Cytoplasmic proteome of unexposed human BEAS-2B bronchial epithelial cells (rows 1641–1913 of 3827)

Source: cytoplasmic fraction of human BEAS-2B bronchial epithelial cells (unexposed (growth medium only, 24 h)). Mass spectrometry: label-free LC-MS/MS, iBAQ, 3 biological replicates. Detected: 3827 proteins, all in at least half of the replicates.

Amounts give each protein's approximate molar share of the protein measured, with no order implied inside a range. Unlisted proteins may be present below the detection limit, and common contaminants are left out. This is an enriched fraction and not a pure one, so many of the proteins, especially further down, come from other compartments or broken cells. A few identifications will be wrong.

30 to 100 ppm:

| gene | accession | protein | usual location |
| --- | --- | --- | --- |
| AAMP | Q13685 | Angio-associated migratory cell protein | cell membrane and cytoplasm |
| ABCF3 | Q9NUQ8 | ATP-binding cassette sub-family F member 3 |  |
| ABHD10 | Q9NUJ1 | Palmitoyl-protein thioesterase ABHD10, mitochondrial | mitochondrion |
| ABRAXAS2 | Q15018 | BRISC complex subunit Abraxas 2 | cytoplasm and nucleus |
| ACAA1 | P09110 | 3-ketoacyl-CoA thiolase, peroxisomal | peroxisome |
| ACOT1/ACOT2 | Q86TX2 | Acyl-coenzyme A thioesterase 1 | cytoplasm and cytosol |
| ACOT13 | Q9NPJ3 | Acyl-coenzyme A thioesterase 13 | cytoplasm and cytosol |
| ACOT8 | O14734 | Acyl-coenzyme A thioesterase 8 | peroxisome |
| ACOX1 | Q15067 | Peroxisomal acyl-coenzyme A oxidase 1 | peroxisome |
| ACTR1B | P42025 | Beta-centractin | cytoplasm and cytoskeleton |
| ADD1 | P35611 | Alpha-adducin | cytoplasm and cytoskeleton |
| AFG3L2 | Q9Y4W6 | Mitochondrial inner membrane m-AAA protease component AFG3L2 | mitochondrion |
| AGFG1 | P52594 | Arf-GAP domain and FG repeat-containing protein 1 | nucleus and cytoplasmic vesicle |
| AK4 | P27144 | Adenylate kinase 4, mitochondrial | mitochondrion |
| ALDH18A1 | P54886 | Delta-1-pyrroline-5-carboxylate synthase | mitochondrion |
| ALDH4A1 | P30038 | Delta-1-pyrroline-5-carboxylate dehydrogenase, mitochondrial | mitochondrion |
| ANKHD1 | Q8IWZ3 | Ankyrin repeat and KH domain-containing protein 1 | cytoplasm |
| ANXA8L1 | Q5VT79 | Annexin A8-like protein 1 |  |
| AP2A2 | O94973 | AP-2 complex subunit alpha-2 | cell membrane and membrane |
| APPL1 | Q9UKG1 | DCC-interacting protein 13-alpha | early endosome membrane and nucleus |
| ARPC1A | Q92747 | Actin-related protein 2/3 complex subunit 1A | cytoplasm and cytoskeleton |
| ASF1A | Q9Y294 | Histone chaperone ASF1A | nucleus and chromosome |
| ASS1 | P00966 | Argininosuccinate synthase | cytoplasm and cytosol |
| ATG7 | O95352 | Ubiquitin-like modifier-activating enzyme ATG7 | cytoplasm and preautophagosomal structure |
| ATP6V1H | Q9UI12 | V-type proton ATPase subunit H | cytoplasmic vesicle and clathrin-coated vesicle membrane |
| AUP1 | Q9Y679 | Lipid droplet-regulating VLDL assembly factor AUP1 | endoplasmic reticulum and lipid droplet |
| BAG2 | O95816 | BAG family molecular chaperone regulator 2 |  |
| BAIAP2 | Q9UQB8 | BAR/IMD domain-containing adapter protein 2 | cytoplasm and membrane |
| BDH2 | Q9BUT1 | Dehydrogenase/reductase SDR family member 6 | cytoplasm |
| BPNT2 | Q9NX62 | Golgi-resident adenosine 3',5'-bisphosphate 3'-phosphatase | Golgi |
| BST2 | Q10589 | Bone marrow stromal antigen 2 | Golgi and cell membrane |
| C8orf33 | Q9H7E9 | UPF0488 protein C8orf33 |  |
| CAMK2D | Q13557 | Calcium/calmodulin-dependent protein kinase type II subunit delta | cell membrane and sarcolemma |
| CAP2 | P40123 | Adenylyl cyclase-associated protein 2 | cell membrane |
| CARHSP1 | Q9Y2V2 | Calcium-regulated heat-stable protein 1 | cytoplasm and p-body |
| CD2BP2 | O95400 | CD2 antigen cytoplasmic tail-binding protein 2 | cytoplasm and nucleus |
| CDC123 | O75794 | Translation initiation factor eIF2 assembly protein | cytoplasm |
| CDK2 | P24941 | Cyclin-dependent kinase 2 | cytoplasm and cytoskeleton |
| CDK5RAP3 | Q96JB5 | CDK5 regulatory subunit-associated protein 3 | endoplasmic reticulum and cytoplasm |
| CERT1 | Q9Y5P4 | Ceramide transfer protein | cytoplasm and Golgi |
| CETN2 | P41208 | Centrin-2 | cytoplasm and cytoskeleton |
| CIAO2B | Q9Y3D0 | Cytosolic iron-sulfur assembly component 2B | nucleus and cytoplasm |
| CISD1 | Q9NZ45 | CDGSH iron-sulfur domain-containing protein 1 | mitochondrion |
| CKAP5 | Q14008 | Cytoskeleton-associated protein 5 | cytoplasm and cytoskeleton |
| CKMT1A | P12532 | Creatine kinase U-type, mitochondrial | mitochondrion |
| CLPX | O76031 | ATP-dependent clpX-like chaperone, mitochondrial | mitochondrion |
| CLUH | O75153 | Clustered mitochondria protein homolog | cytoplasm and cytoplasmic granule |
| CNOT9 | Q92600 | CCR4-NOT transcription complex subunit 9 | nucleus and cytoplasm |
| COMMD2 | Q86X83 | COMM domain-containing protein 2 | cytoplasm |
| COMMD7 | Q86VX2 | COMM domain-containing protein 7 | cytoplasmic vesicle |
| COMMD9 | Q9P000 | COMM domain-containing protein 9 | nucleus and cytoplasmic vesicle |
| COMT | P21964 | Catechol O-methyltransferase | cytoplasm and cell membrane |
| COPG2 | Q9UBF2 | Coatomer subunit gamma-2 | cytoplasm and cytosol |
| COX20 | Q5RI15 | Cytochrome c oxidase assembly protein COX20, mitochondrial | mitochondrion |
| COX5A | P20674 | Cytochrome c oxidase subunit 5A, mitochondrial | mitochondrion |
| COX7A2L | O14548 | Cytochrome c oxidase subunit 7A2-like, mitochondrial | mitochondrion |
| CPD | O75976 | Carboxypeptidase D | cell membrane |
| CPT1A | P50416 | Carnitine O-palmitoyltransferase 1, liver isoform | mitochondrion |
| CRIP2 | P52943 | Cysteine-rich protein 2 |  |
| CWC27 | Q6UX04 | Spliceosome-associated protein CWC27 homolog | nucleus |
| CYFIP1 | Q7L576 | Cytoplasmic FMR1-interacting protein 1 | cytoplasm and perinuclear region |
| DECR1 | Q16698 | 2,4-dienoyl-CoA reductase [(3E)-enoyl-CoA-producing], mitochondrial | mitochondrion |
| DIMT1 | Q9UNQ2 | Dimethyladenosine transferase | nucleus and nucleoplasm |
| DMAC1 | Q96GE9 | Distal membrane-arm assembly complex protein 1 | mitochondrion |
| DNAAF5 | Q86Y56 | Dynein axonemal assembly factor 5 | cytoplasm and dynein axonemal particle |
| ECI2 | O75521 | Enoyl-CoA delta isomerase 2 | mitochondrion and peroxisome |
| EDF1 | O60869 | Endothelial differentiation-related factor 1 | cytoplasm and nucleus |
| EGFR | P00533 | Epidermal growth factor receptor | cell membrane and endoplasmic reticulum |
| EIF2B5 | Q13144 | Translation initiation factor eIF2B subunit epsilon | cytoplasm and cytosol |
| EIF4E2 | O60573 | Eukaryotic translation initiation factor 4E type 2 | cytoplasm and p-body |
| EMC4 | Q5J8M3 | ER membrane protein complex subunit 4 | endoplasmic reticulum |
| EML4 | Q9HC35 | Echinoderm microtubule-associated protein-like 4 | cytoplasm and cytoskeleton |
| ENO2 | P09104 | Gamma-enolase | cytoplasm and cell membrane |
| EPB41L2 | O43491 | Band 4.1-like protein 2 | cytoplasm and cytoskeleton |
| EPN1 | Q9Y6I3 | Epsin-1 | cytoplasm and cell membrane |
| ESYT2 | A0FGR8 | Extended synaptotagmin-2 | cell membrane and endoplasmic reticulum |
| FAH | P16930 | Fumarylacetoacetase |  |
| FN3KRP | Q9HA64 | Ketosamine-3-kinase |  |
| FNBP1 | Q96RU3 | Formin-binding protein 1 | cytoplasm and cytoskeleton |
| FNTB | P49356 | Protein farnesyltransferase subunit beta |  |
| GBE1 | Q04446 | 1,4-alpha-glucan-branching enzyme |  |
| GIGYF2 | Q6Y7W6 | GRB10-interacting GYF protein 2 |  |
| GLS | O94925 | Glutaminase kidney isoform, mitochondrial | mitochondrion and cytoplasm |
| GPHN | Q9NQX3 | Gephyrin | postsynaptic cell membrane and cell membrane |
| GPX4 | P36969 | Phospholipid hydroperoxide glutathione peroxidase GPX4 | mitochondrion and cytoplasm |
| GSDME | O60443 | Gasdermin-E | cell membrane and cytoplasm |
| GSPT1 | P15170 | Eukaryotic peptide chain release factor GTP-binding subunit ERF3A |  |
| GSTZ1 | O43708 | Maleylacetoacetate isomerase | cytoplasm |
| GTF2F2 | P13984 | General transcription factor IIF subunit 2 | nucleus |
| GTPBP1 | O00178 | GTP-binding protein 1 | cytoplasm |
| GUK1 | Q16774 | Guanylate kinase | photoreceptor inner segment and cytoplasm |
| GYS1 | P13807 | Glycogen [starch] synthase, muscle |  |
| H1-10 | Q92522 | Histone H1.10 | nucleus and chromosome |
| HCCS | P53701 | Holocytochrome c-type synthase | mitochondrion and membrane |
| HGS | O14964 | Hepatocyte growth factor-regulated tyrosine kinase substrate | cytoplasm and early endosome membrane |
| HIBCH | Q6NVY1 | 3-hydroxyisobutyryl-CoA hydrolase, mitochondrial | mitochondrion |
| HMBS | P08397 | Porphobilinogen deaminase | cytoplasm and cytosol |
| HNRNPUL1 | Q9BUJ2 | Heterogeneous nuclear ribonucleoprotein U-like protein 1 | nucleus |
| HOOK3 | Q86VS8 | Protein Hook homolog 3 | cytoplasm and cytoskeleton |
| HSDL2 | Q6YN16 | Hydroxysteroid dehydrogenase-like protein 2 | peroxisome and mitochondrion |
| HUWE1 | Q7Z6Z7 | E3 ubiquitin-protein ligase HUWE1 | cytoplasm and nucleus |
| HYPK | Q9NX55 | Huntingtin-interacting protein K | nucleus and cytoplasm |
| ITCH | Q96J02 | E3 ubiquitin-protein ligase Itchy homolog | cell membrane and cytoplasm |
| KCMF1 | Q9P0J7 | E3 ubiquitin-protein ligase KCMF1 | cytoplasm and late endosome |
| KIF11 | P52732 | Kinesin-like protein KIF11 | cytoplasm and cytoskeleton |
| KIF2A | O00139 | Kinesin-like protein KIF2A | cytoplasm and cytoskeleton |
| KPNA4 | O00629 | Importin subunit alpha-3 | cytoplasm and nucleus |
| LAMTOR4 | Q0VGL1 | Ragulator complex protein LAMTOR4 | lysosome |
| LARP4 | Q71RC2 | La-related protein 4 | cytoplasm and stress granule |
| LBR | Q14739 | Delta(14)-sterol reductase LBR | nucleus and endoplasmic reticulum |
| LDLR | P01130 | Low-density lipoprotein receptor | cell membrane and membrane |
| LGMN | Q99538 | Legumain | lysosome |
| LPCAT3 | Q6P1A2 | Lysophospholipid acyltransferase 5 | endoplasmic reticulum |
| LRRC40 | Q9H9A6 | Leucine-rich repeat-containing protein 40 |  |
| LTV1 | Q96GA3 | Protein LTV1 homolog | cytoplasm |
| LUC7L3 | O95232 | Luc7-like protein 3 | nucleus |
| LZTFL1 | Q9NQ48 | Leucine zipper transcription factor-like protein 1 | cytoplasm |
| MAP7D1 | Q3KQU3 | MAP7 domain-containing protein 1 | cytoplasm and cytoskeleton |
| MATR3 | P43243 | Matrin-3 | nucleus |
| MCFD2 | Q8NI22 | Multiple coagulation factor deficiency protein 2 | endoplasmic reticulum and Golgi |
| MCU | Q8NE86 | Calcium uniporter protein, mitochondrial | mitochondrion |
| METAP1 | P53582 | Methionine aminopeptidase 1 | cytoplasm |
| METAP2 | P50579 | Methionine aminopeptidase 2 | cytoplasm |
| MICOS13 | Q5XKP0 | MICOS complex subunit MIC13 | mitochondrion |
| MMAB | Q96EY8 | Corrinoid adenosyltransferase MMAB | mitochondrion |
| MMUT | P22033 | Methylmalonyl-CoA mutase, mitochondrial | mitochondrion and cytoplasm |
| MOB4 | Q9Y3A3 | MOB-like protein phocein | cytoplasm and perinuclear region |
| MOCS2 | O96007 | Molybdopterin synthase catalytic subunit | cytoplasm and cytosol |
| MRPL19 | P49406 | Large ribosomal subunit protein bL19m | mitochondrion |
| MRPL24 | Q96A35 | Large ribosomal subunit protein uL24m | mitochondrion |
| MRPL4 | Q9BYD3 | Large ribosomal subunit protein uL4m | mitochondrion |
| MRPL48 | Q96GC5 | Large ribosomal subunit protein mL48 | mitochondrion |
| MRPS18B | Q9Y676 | Small ribosomal subunit protein mS40 | mitochondrion |
| MRPS2 | Q9Y399 | Small ribosomal subunit protein uS2m | mitochondrion |
| MRPS23 | Q9Y3D9 | Small ribosomal subunit protein mS23 | mitochondrion |
| MRPS25 | P82663 | Small ribosomal subunit protein mS25 | mitochondrion |
| MRRF | Q96E11 | Ribosome-recycling factor, mitochondrial | mitochondrion |
| MT-CYB | P00156 | Cytochrome b | mitochondrion |
| MTHFD2 | P13995 | Bifunctional methylenetetrahydrofolate dehydrogenase/cyclohydrolase, mitochondrial | mitochondrion |
| MTX1 | Q13505 | Metaxin-1 | membrane and mitochondrion |
| NAPG | Q99747 | Gamma-soluble NSF attachment protein | membrane and Golgi |
| NCEH1 | Q6PIU2 | Neutral cholesterol ester hydrolase 1 | cell membrane and microsome |
| NDUFAF2 | Q8N183 | NADH dehydrogenase [ubiquinone] 1 alpha subcomplex assembly factor 2 | mitochondrion |
| NDUFB10 | O96000 | NADH dehydrogenase [ubiquinone] 1 beta subcomplex subunit 10 | mitochondrion |
| NDUFS4 | O43181 | NADH dehydrogenase [ubiquinone] iron-sulfur protein 4, mitochondrial | mitochondrion |
| NDUFS7 | O75251 | NADH dehydrogenase [ubiquinone] iron-sulfur protein 7, mitochondrial | mitochondrion |
| NECTIN2 | Q92692 | Nectin-2 | cell membrane |
| NELFE | P18615 | Negative elongation factor E | nucleus and chromosome |
| NFATC2IP | Q8NCF5 | NFATC2-interacting protein | nucleus and cytoplasm |
| NFU1 | Q9UMS0 | NFU1 iron-sulfur cluster scaffold homolog, mitochondrial | mitochondrion and cytoplasm |
| NLN | Q9BYT8 | Neurolysin, mitochondrial | mitochondrion and cytoplasm |
| NOP58 | Q9Y2X3 | Nucleolar protein 58 | nucleus and nucleolus |
| NPM3 | O75607 | Nucleoplasmin-3 | nucleus and nucleolus |
| NUDCD1 | Q96RS6 | NudC domain-containing protein 1 | cytoplasm and nucleus |
| NUDT3 | O95989 | Diphosphoinositol polyphosphate phosphohydrolase 1 | cytoplasm and nucleus |
| NUP155 | O75694 | Nuclear pore complex protein Nup155 | nucleus and nuclear pore complex |
| P3H1 | Q32P28 | Prolyl 3-hydroxylase 1 | endoplasmic reticulum and secreted |
| PACSIN3 | Q9UKS6 | Protein kinase C and casein kinase substrate in neurons protein 3 | cytoplasm and cell membrane |
| PAFAH1B3 | Q15102 | Platelet-activating factor acetylhydrolase IB subunit alpha1 | cytoplasm |
| PAWR | Q96IZ0 | PRKC apoptosis WT1 regulator protein | cytoplasm and nucleus |
| PCK2 | Q16822 | Phosphoenolpyruvate carboxykinase [GTP], mitochondrial | mitochondrion |
| PCNP | Q8WW12 | PEST proteolytic signal-containing nuclear protein | nucleus |
| PCYT1A | P49585 | Choline-phosphate cytidylyltransferase A | cytoplasm and cytosol |
| PDE12 | Q6L8Q7 | 2',5'-phosphodiesterase 12 | mitochondrion |
| PFDN5 | Q99471 | Prefoldin subunit 5 | nucleus and cytoplasm |
| PGP | A6NDG6 | Glycerol-3-phosphate phosphatase |  |
| PIGK | Q92643 | GPI-anchor transamidase | endoplasmic reticulum |
| PIR | O00625 | Pirin | nucleus and cytoplasm |
| PITRM1 | Q5JRX3 | Presequence protease, mitochondrial | mitochondrion |
| PLCG1 | P19174 | 1-phosphatidylinositol 4,5-bisphosphate phosphodiesterase gamma-1 | cell projection and lamellipodium |
| PLOD3 | O60568 | Multifunctional procollagen lysine hydroxylase and glycosyltransferase LH3 | rough endoplasmic reticulum and endoplasmic reticulum |
| PLSCR1 | O15162 | Phospholipid scramblase 1 | cell membrane and nucleus |
| PNPT1 | Q8TCS8 | Polyribonucleotide nucleotidyltransferase 1, mitochondrial | cytoplasm and mitochondrion |
| POLD1 | P28340 | DNA polymerase delta catalytic subunit | nucleus |
| POLD2 | P49005 | DNA polymerase delta subunit 2 | nucleus |
| POLD3 | Q15054 | DNA polymerase delta subunit 3 | cytoplasm and nucleus |
| POLR1C | O15160 | DNA-directed RNA polymerases I and III subunit RPAC1 | nucleus and nucleolus |
| POLR2E | P19388 | DNA-directed RNA polymerases I, II, and III subunit RPABC1 | nucleus and nucleolus |
| PPCS | Q9HAB8 | Phosphopantothenate--cysteine ligase |  |
| PPL | O60437 | Periplakin | cell junction and desmosome |
| PPP1R12A | O14974 | Protein phosphatase 1 regulatory subunit 12A | cytoplasm and cytoskeleton |
| PPP4C | P60510 | Serine/threonine-protein phosphatase 4 catalytic subunit | cytoplasm and nucleus |
| PPP4R3A | Q6IN85 | Serine/threonine-protein phosphatase 4 regulatory subunit 3A | cytoplasm and cytoskeleton |
| PPP6C | O00743 | Serine/threonine-protein phosphatase 6 catalytic subunit | mitochondrion and cytoplasm |
| PRIM1 | P49642 | DNA primase small subunit |  |
| PRKAG1 | P54619 | 5'-AMP-activated protein kinase subunit gamma-1 |  |
| PRPF19 | Q9UMS4 | Pre-mRNA-processing factor 19 | nucleus and nucleoplasm |
| PRPF31 | Q8WWY3 | U4/U6 small nuclear ribonucleoprotein Prp31 | nucleus and cajal body |
| PSMB10 | P40306 | Proteasome subunit beta type-10 | cytoplasm and nucleus |
| PSMD9 | O00233 | 26S proteasome non-ATPase regulatory subunit 9 |  |
| PSME3IP1 | Q9GZU8 | PSME3-interacting protein | nucleus |
| PSMG2 | Q969U7 | Proteasome assembly chaperone 2 | nucleus |
| PTK7 | Q13308 | Inactive tyrosine-protein kinase 7 | membrane and cell junction |
| PTP4A1/PTP4A2 | Q93096 | Protein tyrosine phosphatase type IVA 1 | cell membrane and early endosome |
| PURA | Q00577 | Transcriptional activator protein Pur-alpha | nucleus |
| RAB23 | Q9ULC3 | Ras-related protein Rab-23 | cell membrane and cytoplasm |
| RAB5A | P20339 | Ras-related protein Rab-5A | cell membrane and early endosome membrane |
| RBMS1/RBMS3 | P29558 | RNA-binding motif, single-stranded-interacting protein 1 | nucleus |
| RELA | Q04206 | Transcription factor p65 | nucleus and cytoplasm |
| RETSAT | Q6NUM9 | All-trans-retinol 13,14-reductase | endoplasmic reticulum |
| RFC4 | P35249 | Replication factor C subunit 4 | nucleus |
| RMDN3 | Q96TC7 | Regulator of microtubule dynamics protein 3 | mitochondrion and cytoplasm |
| RNASEH2A | O75792 | Ribonuclease H2 subunit A | nucleus |
| RRP1 | P56182 | Ribosomal RNA processing protein 1 homolog A | nucleus and nucleolus |
| RSU1 | Q15404 | Ras suppressor protein 1 |  |
| SAP30BP | Q9UHR5 | SAP30-binding protein | nucleus |
| SARNP | P82979 | SAP domain-containing ribonucleoprotein | nucleus |
| SCARB1 | Q8WTV0 | Scavenger receptor class B member 1 | cell membrane and membrane |
| SDF4 | Q9BRK5 | 45 kDa calcium-binding protein | Golgi and cytoplasm |
| SEC23B | Q15437 | Protein transport protein Sec23B | cytoplasmic vesicle and copii-coated vesicle membrane |
| SELENOH | Q8IZQ5 | Selenoprotein H |  |
| SEPTIN11 | Q9NVA2 | Septin-11 | cytoplasm and cytoskeleton |
| SERPINB1 | P30740 | Leukocyte elastase inhibitor | secreted and cytoplasm |
| SF1 | Q15637 | Splicing factor 1 | nucleus |
| SF3B1 | O75533 | Splicing factor 3B subunit 1 | nucleus |
| SLC25A4 | P12235 | ADP/ATP translocase 1 | mitochondrion and membrane |
| SLC35B2 | Q8TB61 | Adenosine 3'-phospho 5'-phosphosulfate transporter 1 | Golgi |
| SLC38A1 | Q9H2H9 | Sodium-coupled neutral amino acid symporter 1 | cell membrane |
| SLC38A5 | Q8WUX1 | Sodium-coupled neutral amino acid transporter 5 | cell membrane |
| SLC39A14 | Q15043 | Metal cation symporter ZIP14 | cell membrane and apical cell membrane |
| SNF8 | Q96H20 | Vacuolar-sorting protein SNF8 | cytoplasm and endosome membrane |
| SNW1 | Q13573 | SNW domain-containing protein 1 | nucleus |
| SNX12 | Q9UMY4 | Sorting nexin-12 | membrane |
| SNX8 | Q9Y5X2 | Sorting nexin-8 | early endosome membrane |
| SORT1 | Q99523 | Sortilin | Golgi and endosome membrane |
| SPART | Q8N0X7 | Spartin | cytoplasm and midbody |
| SPTLC2 | O15270 | Serine palmitoyltransferase 2 | endoplasmic reticulum |
| SRA1 | Q9HD15 | Steroid receptor RNA activator 1 | nucleus and cytoplasm |
| SRPRA | P08240 | Signal recognition particle receptor subunit alpha | endoplasmic reticulum |
| STAM | Q92783 | Signal transducing adapter molecule 1 | cytoplasm and early endosome membrane |
| STUB1 | Q9UNE7 | E3 ubiquitin-protein ligase CHIP | cytoplasm and nucleus |
| STX12 | Q86Y82 | Syntaxin-12 | endosome membrane and Golgi |
| STX8 | Q9UNK0 | Syntaxin-8 | membrane |
| SUMF2 | Q8NBJ7 | Inactive C-alpha-formylglycine-generating enzyme 2 | endoplasmic reticulum |
| SUMO1 | P63165 | Small ubiquitin-related modifier 1 | nucleus and cytoplasm |
| SURF1 | Q15526 | Surfeit locus protein 1 | mitochondrion |
| SWAP70 | Q9UH65 | Switch-associated protein 70 | cytoplasm and cell membrane |
| SYNGR2 | O43760 | Synaptogyrin-2 | cytoplasmic vesicle membrane and cytoplasmic vesicle |
| TATDN1 | Q6P1N9 | Deoxyribonuclease TATDN1 | nucleus |
| TBL2 | Q9Y4P3 | Transducin beta-like protein 2 |  |
| TFAM | Q00059 | Transcription factor A, mitochondrial | mitochondrion |
| THG1L | Q9NWX6 | Probable tRNA(His) guanylyltransferase | cytoplasm and mitochondrion |
| THRAP3 | Q9Y2W1 | Thyroid hormone receptor-associated protein 3 | nucleus and nucleoplasm |
| TKFC | Q3LXA3 | Triokinase/FMN cyclase |  |
| TM9SF3 | Q9HD45 | Transmembrane 9 superfamily member 3 | membrane |
| TMED4 | Q7Z7H5 | Transmembrane emp24 domain-containing protein 4 | endoplasmic reticulum |
| TMEM14C | Q9P0S9 | Transmembrane protein 14C | mitochondrion |
| TMEM263 | Q8WUH6 | Transmembrane protein 263 | membrane |
| TMEM40 | Q8WWA1 | Transmembrane protein 40 | membrane |
| TMEM70 | Q9BUB7 | Transmembrane protein 70, mitochondrial | mitochondrion |
| TMUB1 | Q9BVT8 | Transmembrane and ubiquitin-like domain-containing protein 1 | membrane and postsynaptic cell membrane |
| TMX2 | Q9Y320 | Thioredoxin-related transmembrane protein 2 | endoplasmic reticulum and mitochondrion |
| TNPO3 | Q9Y5L0 | Transportin-3 | nucleus and cytoplasm |
| TPP1 | O14773 | Tripeptidyl-peptidase 1 | lysosome and melanosome |
| TPP2 | P29144 | Tripeptidyl-peptidase 2 | cytoplasm and nucleus |
| TPRKB | Q9Y3C4 | EKC/KEOPS complex subunit TPRKB | cytoplasm and cytosol |
| TRAM2 | Q15035 | Translocating chain-associated membrane protein 2 | membrane |
| TRMT6 | Q9UJA5 | tRNA (adenine(58)-N(1))-methyltransferase non-catalytic subunit TRM6 | nucleus |
| TRNT1 | Q96Q11 | CCA tRNA nucleotidyltransferase 1, mitochondrial | mitochondrion and cytoplasm |
| TXLNG | Q9NUQ3 | Gamma-taxilin | nucleus and cytoplasm |
| UAP1 | Q16222 | UDP-N-acetylhexosamine pyrophosphorylase | cytoplasm and cytosol |
| UBA3 | Q8TBC4 | NEDD8-activating enzyme E1 catalytic subunit |  |
| UBE2C | O00762 | Ubiquitin-conjugating enzyme E2 C |  |
| UBE2E3 | Q969T4 | Ubiquitin-conjugating enzyme E2 E3 | nucleus and cytoplasm |
| UBE2H | P62256 | Ubiquitin-conjugating enzyme E2 H |  |
| UBE2L3 | P68036 | Ubiquitin-conjugating enzyme E2 L3 | nucleus and cytoplasm |
| UBXN7 | O94888 | UBX domain-containing protein 7 | nucleus |
| UFC1 | Q9Y3C8 | Ubiquitin-fold modifier-conjugating enzyme 1 |  |
| VPS4A | Q9UN37 | Vacuolar protein sorting-associated protein 4A | late endosome membrane and midbody |
| WBP2 | Q969T9 | WW domain-binding protein 2 | cytoplasm and nucleus |
| XPO7 | Q9UIA9 | Exportin-7 | cytoplasm and nucleus |
| XRCC4 | Q13426 | DNA repair protein XRCC4 | nucleus and chromosome |
| YTHDF3 | Q7Z739 | YTH domain-containing family protein 3 | cytoplasm and cytosol |